## MVK Mevalonate kinase, Chlorocebus sabaeus

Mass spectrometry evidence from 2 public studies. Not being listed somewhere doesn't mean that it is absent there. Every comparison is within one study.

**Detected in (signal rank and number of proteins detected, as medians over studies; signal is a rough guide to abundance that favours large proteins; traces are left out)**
Vero E6 cells (Chlorocebus sabaeus with Severe acute respiratory syndrome coronavirus 2)	rank 3700 of 6100 (1 study)
Vero E6 cells	rank 3800 of 6100 (1 study)
COS-7 cells	rank 4400 of 7900 (1 study)